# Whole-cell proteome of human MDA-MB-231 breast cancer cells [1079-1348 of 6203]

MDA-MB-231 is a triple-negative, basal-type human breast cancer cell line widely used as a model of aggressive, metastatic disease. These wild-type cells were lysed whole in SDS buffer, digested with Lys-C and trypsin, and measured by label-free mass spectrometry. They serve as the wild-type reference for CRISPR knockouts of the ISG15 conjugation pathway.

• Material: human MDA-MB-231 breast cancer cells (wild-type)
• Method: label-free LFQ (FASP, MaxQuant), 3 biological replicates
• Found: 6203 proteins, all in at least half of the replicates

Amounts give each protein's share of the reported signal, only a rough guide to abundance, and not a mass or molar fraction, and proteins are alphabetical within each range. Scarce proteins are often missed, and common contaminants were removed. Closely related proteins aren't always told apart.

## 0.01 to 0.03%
• ABHD14B (Putative protein-lysine deacylase ABHD14B)
• ACIN1 (Apoptotic chromatin condensation inducer in the nucleus)
• ACSL3 (Fatty acid CoA ligase Acsl3)
• ADAR (Double-stranded RNA-specific adenosine deaminase)
• AFG3L2 (Mitochondrial inner membrane m-AAA protease component AFG3L2)
• AIP (AH receptor-interacting protein)
• AK4 (Adenylate kinase 4, mitochondrial)
• AKR1C3 (Aldo-keto reductase family 1 member C3)
• AP2M1 (AP-2 complex subunit mu)
• AP3D1 (AP-3 complex subunit delta-1)
• APPL1 (DCC-interacting protein 13-alpha)
• APRT (Adenine phosphoribosyltransferase)
• ARFIP1 (Arfaptin-1)
• ARL3 (ADP-ribosylation factor-like protein 3)
• ASPH (Aspartyl/asparaginyl beta-hydroxylase)
• ATP1B3 (Sodium/potassium-transporting ATPase subunit beta-3)
• ATP5IF1 (ATPase inhibitor, mitochondrial)
• ATP5MK (ATP synthase F(0) complex subunit k, mitochondrial)
• ATP5PD (ATP synthase peripheral stalk subunit d, mitochondrial)
• AXL (Tyrosine-protein kinase receptor UFO)
• BAG2 (BAG family molecular chaperone regulator 2)
• BASP1 (Brain acid soluble protein 1)
• BLVRA (Biliverdin reductase A)
• CALD1 (Caldesmon)
• CARM1 (Histone-arginine methyltransferase CARM1)
• CAVIN3 (Caveolae-associated protein 3)
• CCAR2 (Cell cycle and apoptosis regulator protein 2)
• CCDC124 (Coiled-coil domain-containing protein 124)
• CD55 (Complement decay-accelerating factor)
• CDV3 (Protein CDV3 homolog)
• CEP170 (Centrosomal protein of 170 kDa)
• CFL2 (Cofilin-2)
• CISD2 (CDGSH iron-sulfur domain-containing protein 2)
• CLINT1 (Clathrin interactor 1)
• CNN2 (Calponin-2)
• CNOT1 (CCR4-NOT transcription complex subunit 1)
• COPS3 (COP9 signalosome complex subunit 3)
• COPS6 (COP9 signalosome complex subunit 6)
• CPSF6 (Cleavage and polyadenylation specificity factor subunit 6)
• CRTAP (Cartilage-associated protein)
• CSTF1 (Cleavage stimulation factor subunit 1)
• CTBP1 (C-terminal-binding protein 1)
• CTNND1 (Catenin delta-1)
• CTSA (Lysosomal protective protein)
• CUL1 (Cullin-1)
• CUL2 (Cullin-2)
• DBNL (Drebrin-like protein)
• DDT/DDTL (D-dopachrome decarboxylase)
• DDX18 (ATP-dependent RNA helicase DDX18)
• DDX24 (ATP-dependent RNA helicase DDX24)
• DDX42 (ATP-dependent RNA helicase DDX42)
• DECR1 (2,4-dienoyl-CoA reductase [(3E)-enoyl-CoA-producing], mitochondrial)
• DIABLO (Diablo IAP-binding mitochondrial protein)
• DNAJC9 (DnaJ homolog subfamily C member 9)
• DNMT1 (DNA (cytosine-5)-methyltransferase 1)
• DNPEP (Aspartyl aminopeptidase)
• DOCK9 (Dedicator of cytokinesis protein 9)
• DST (Dystonin)
• ECHDC1 (Ethylmalonyl-CoA decarboxylase)
• ECI2 (Enoyl-CoA delta isomerase 2)
• EDC4 (Enhancer of mRNA-decapping protein 4)
• EIF2B4 (Translation initiation factor eIF2B subunit delta)
• EIF3K (Eukaryotic translation initiation factor 3 subunit K)
• EPB41L2 (Band 4.1-like protein 2)
• EPHA2 (Ephrin type-A receptor 2)
• EPS8L2 (Epidermal growth factor receptor kinase substrate 8-like protein 2)
• ESYT2 (Extended synaptotagmin-2)
• ETFB (Electron transfer flavoprotein subunit beta)
• ETHE1 (Persulfide dioxygenase ETHE1, mitochondrial)
• FAM50A (Protein FAM50A)
• FARSA (Phenylalanine--tRNA ligase alpha subunit)
• FDPS (Farnesyl pyrophosphate synthase)
• FLOT2 (Flotillin-2)
• FTSJ3 (pre-rRNA 2'-O-ribose RNA methyltransferase FTSJ3)
• FXR1 (RNA-binding protein FXR1)
• GAPVD1 (GTPase-activating protein and VPS9 domain-containing protein 1)
• GBF1 (Golgi-specific brefeldin A-resistance guanine nucleotide exchange factor 1)
• GCLM (Glutamate--cysteine ligase regulatory subunit)
• GEMIN5 (Gem-associated protein 5)
• GLB1 (Beta-galactosidase)
• GLS (Glutaminase kidney isoform, mitochondrial)
• GNG12 (Guanine nucleotide-binding protein G(I)/G(S)/G(O) subunit gamma-12)
• GNL3 (Guanine nucleotide-binding protein-like 3)
• GOLGA4 (Golgin subfamily A member 4)
• GSR (Glutathione reductase, mitochondrial)
• GYS1 (Glycogen [starch] synthase, muscle)
• H1-2/H1-3 (Histone H1.2)
• HACD3 (Very-long-chain (3R)-3-hydroxyacyl-CoA dehydratase 3)
• HADH (Hydroxyacyl-coenzyme A dehydrogenase, mitochondrial)
• HCFC1 (Host cell factor 1)
• HERC4 (Probable E3 ubiquitin-protein ligase HERC4)
• HIBADH (3-hydroxyisobutyrate dehydrogenase, mitochondrial)
• HSD17B11 (Estradiol 17-beta-dehydrogenase 11)
• HSDL2 (Hydroxysteroid dehydrogenase-like protein 2)
• HSPA4L (Heat shock 70 kDa protein 4L)
• IDH1 (Isocitrate dehydrogenase [NADP] cytoplasmic)
• IDH3B (Isocitrate dehydrogenase [NAD] subunit beta, mitochondrial)
• INF2 (Inverted formin-2)
• IRGQ (Immunity-related GTPase family Q protein)
• ITGA6 (Integrin alpha-6)
• JPT1 (Jupiter microtubule associated homolog 1)
• KCNH3 (Voltage-gated inwardly rectifying potassium channel KCNH3)
• KLC1
• LAMB3 (Laminin subunit beta-3)
• LARP1 (La-related protein 1)
• LBR (Delta(14)-sterol reductase LBR)
• LEMD2 (LEM domain-containing protein 2)
• MAGOHB/MAGOH (Protein mago nashi homolog 2)
• MAP1S (Microtubule-associated protein 1S)
• MAPK14 (Mitogen-activated protein kinase 14)
• MAT2B (Methionine adenosyltransferase 2 subunit beta)
• MLEC (Malectin)
• MPRIP (Myosin phosphatase Rho-interacting protein)
• MT2A/MT1G (Metallothionein-2)
• MTA2 (Metastasis-associated protein MTA2)
• MTPN (Myotrophin)
• MYADM (Myeloid-associated differentiation marker)
• MYDGF (Myeloid-derived growth factor)
• NAP1L4 (Nucleosome assembly protein 1-like 4)
• NCAPG (Condensin complex subunit 3)
• NCBP1 (Nuclear cap-binding protein subunit 1)
• NCEH1 (Neutral cholesterol ester hydrolase 1)
• NCLN (BOS complex subunit NCLN)
• NCSTN (Nicastrin)
• NDUFA9 (NADH dehydrogenase [ubiquinone] 1 alpha subcomplex subunit 9, mitochondrial)
• NDUFB4 (NADH dehydrogenase [ubiquinone] 1 beta subcomplex subunit 4)
• NDUFS3 (NADH dehydrogenase [ubiquinone] iron-sulfur protein 3, mitochondrial)
• NDUFV1 (NADH dehydrogenase [ubiquinone] flavoprotein 1, mitochondrial)
• NIT2 (Omega-amidase NIT2)
• NNMT (Nicotinamide N-methyltransferase)
• NOC3L (Nucleolar complex protein 3 homolog)
• NOLC1 (Nucleolar and coiled-body phosphoprotein 1)
• NOP2 (28S rRNA (cytosine(4447)-C(5))-methyltransferase)
• NPC1 (NPC intracellular cholesterol transporter 1)
• NPC2 (NPC intracellular cholesterol transporter 2)
• NPM3 (Nucleoplasmin-3)
• NRDC (Nardilysin)
• NRP1 (Neuropilin-1)
• NSDHL (Sterol-4-alpha-carboxylate 3-dehydrogenase, decarboxylating)
• NSFL1C (NSFL1 cofactor p47)
• NUTF2 (Nuclear transport factor 2)
• P4HA2 (Prolyl 4-hydroxylase subunit alpha-2)
• PAFAH1B2 (Platelet-activating factor acetylhydrolase IB subunit alpha2)
• PAIP1 (Polyadenylate-binding protein-interacting protein 1)
• PCNT (Pericentrin)
• PDCD11 (Protein RRP5 homolog)
• PDS5A (Sister chromatid cohesion protein PDS5 homolog A)
• PFDN5 (Prefoldin subunit 5)
• PFDN6 (Prefoldin subunit 6)
• PITPNB (Phosphatidylinositol transfer protein beta isoform)
• PLD3 (5'-3' exonuclease PLD3)
• PODXL (Podocalyxin)
• POLR2B (DNA-directed RNA polymerase II subunit RPB2)
• POR (NADPH--cytochrome P450 reductase)
• PPAT (Amidophosphoribosyltransferase)
• PPIL1 (Peptidyl-prolyl cis-trans isomerase-like 1)
• PPM1G (Protein phosphatase 1G)
• PPME1 (Protein phosphatase methylesterase 1)
• PPP1CB (Serine/threonine-protein phosphatase PP1-beta catalytic subunit)
• PPP1R12A (Protein phosphatase 1 regulatory subunit 12A)
• PPP6C (Serine/threonine-protein phosphatase 6 catalytic subunit)
• PPP6R3 (Serine/threonine-protein phosphatase 6 regulatory subunit 3)
• PRNP (Major prion protein)
• PRPF40A (Pre-mRNA-processing factor 40 homolog A)
• PRPS1 (Ribose-phosphate pyrophosphokinase 1)
• PRRC2A (Protein PRRC2A)
• PSMD4 (26S proteasome non-ATPase regulatory subunit 4)
• PSPC1 (Paraspeckle component 1)
• PTCD1 (Pentatricopeptide repeat-containing protein 1, mitochondrial)
• PYCR1 (Pyrroline-5-carboxylate reductase 1, mitochondrial)
• RAB2A (Ras-related protein Rab-2A)
• RAB3GAP2 (Rab3 GTPase-activating protein non-catalytic subunit)
• RBIS (Ribosomal biogenesis factor)
• RBM39 (RNA-binding protein 39)
• RBM8A (RNA-binding protein 8A)
• RDX (Radixin)
• REEP5 (Receptor expression-enhancing protein 5)
• RHEB (GTP-binding protein Rheb)
• RIC8A (Chaperone Ric-8A)
• RNF213 (E3 ubiquitin-protein ligase RNF213)
• RPA2 (Replication protein A 32 kDa subunit)
• RPL36AL/RPL36A (Ribosomal protein eL42-like)
• RPS29 (Small ribosomal subunit protein uS14)
• RRM1 (Ribonucleoside-diphosphate reductase large subunit)
• RUFY1 (RUN and FYVE domain-containing protein 1)
• S100A13 (Protein S100-A13)
• SAMM50 (Sorting and assembly machinery component 50 homolog)
• SART3 (Spliceosome associated factor 3, U4/U6 recycling protein)
• SCAMP3 (Secretory carrier-associated membrane protein 3)
• SCP2 (Sterol carrier protein 2)
• SCRIB (Protein scribble homolog)
• SCYL1 (N-terminal kinase-like protein)
• SEC13 (Protein SEC13 homolog)
• SEC16A (Protein transport protein Sec16A)
• SEC23A (Protein transport protein Sec23A)
• SEC23B (Protein transport protein Sec23B)
• SEC61A1 (Protein transport protein Sec61 subunit alpha isoform 1)
• SERPINB9 (Serpin B9)
• SF1 (Splicing factor 1)
• SH3GLB1 (Endophilin-B1)
• SKP1 (S-phase kinase-associated protein 1)
• SNRPA1 (U2 small nuclear ribonucleoprotein A')
• SNRPF (Small nuclear ribonucleoprotein F)
• SNRPG/SNRPGP15 (Small nuclear ribonucleoprotein G)
• SNX12 (Sorting nexin-12)
• SNX2 (Sorting nexin-2)
• SORCS2 (VPS10 domain-containing receptor SorCS2)
• SPR (Sepiapterin reductase)
• SRP14 (Signal recognition particle 14 kDa protein)
• SRP54 (Signal recognition particle subunit SRP54)
• SRPRA (Signal recognition particle receptor subunit alpha)
• SSR1 (Translocon-associated protein subunit alpha)
• STAT1 (Signal transducer and activator of transcription 1-alpha/beta)
• STAT3 (Signal transducer and activator of transcription 3)
• STAU1 (Double-stranded RNA-binding protein Staufen homolog 1)
• STIM1 (Stromal interaction molecule 1)
• STK10 (Serine/threonine-protein kinase 10)
• STT3B (Dolichyl-diphosphooligosaccharide--protein glycosyltransferase subunit STT3B)
• SUCLG2 (Succinate--CoA ligase [GDP-forming] subunit beta, mitochondrial)
• SUGT1 (Protein SGT1 homolog)
• SYNGR2 (Synaptogyrin-2)
• TBCD (Tubulin-specific chaperone D)
• TBL2 (Transducin beta-like protein 2)
• TECR (Very-long-chain enoyl-CoA reductase)
• TFAM (Transcription factor A, mitochondrial)
• THOP1 (Thimet oligopeptidase)
• TIMM50 (Mitochondrial import inner membrane translocase subunit TIM50)
• TJP2 (Tight junction protein 2)
• TM9SF2 (Transmembrane 9 superfamily member 2)
• TM9SF4 (Transmembrane 9 superfamily member 4)
• TMED2 (Transmembrane emp24 domain-containing protein 2)
• TMEM33 (Transmembrane protein 33)
• TMOD3 (Tropomodulin-3)
• TOMM40 (Mitochondrial import receptor subunit TOM40 homolog)
• TPP2 (Tripeptidyl-peptidase 2)
• TPX2 (Targeting protein for Xklp2)
• TRA2B (Transformer-2 protein homolog beta)
• TRIP10 (Cdc42-interacting protein 4)
• TRMT10C (tRNA methyltransferase 10 homolog C)
• TUBA1C (Tubulin alpha-1C chain)
• TXLNA (Alpha-taxilin)
• TXNDC12 (Thioredoxin domain-containing protein 12)
• TXNDC17 (Thioredoxin domain-containing protein 17)
• U2AF1 (Splicing factor U2AF 35 kDa subunit)
• UAP1 (UDP-N-acetylhexosamine pyrophosphorylase)
• UBA2 (SUMO-activating enzyme subunit 2)
• UBE2Z (Ubiquitin-conjugating enzyme E2 Z)
• UCHL3 (Ubiquitin carboxyl-terminal hydrolase isozyme L3)
• UGDH (UDP-glucose 6-dehydrogenase)
• UPP1 (Uridine phosphorylase 1)
• UQCRB (Cytochrome b-c1 complex subunit 7)
• UQCRFS1/UQCRFS1P1 (Cytochrome b-c1 complex subunit Rieske, mitochondrial)
• UQCRQ (Cytochrome b-c1 complex subunit 8)
• UROD (Uroporphyrinogen decarboxylase)
• USP7 (Ubiquitin carboxyl-terminal hydrolase 7)
• UXS1 (UDP-glucuronic acid decarboxylase 1)
• VAMP3 (Vesicle-associated membrane protein 3)
• VAPB (Vesicle-associated membrane protein-associated protein B/C)
• VASP (Vasodilator-stimulated phosphoprotein)
• VBP1 (Prefoldin subunit 3)
• XPNPEP1 (Xaa-Pro aminopeptidase 1)
• ZNF185 (Zinc finger protein 185)

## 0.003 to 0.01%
• AHNAK2 (Protein AHNAK2)
• CD81 (CD81 antigen)
• COPZ1 (Coatomer subunit zeta-1)
• CRKL (Crk-like protein)
• DAD1 (Dolichyl-diphosphooligosaccharide--protein glycosyltransferase subunit DAD1)
• EPS15L1 (Epidermal growth factor receptor substrate 15-like 1)
• HMOX2 (Heme oxygenase 2)
• NAA50 (N-alpha-acetyltransferase 50)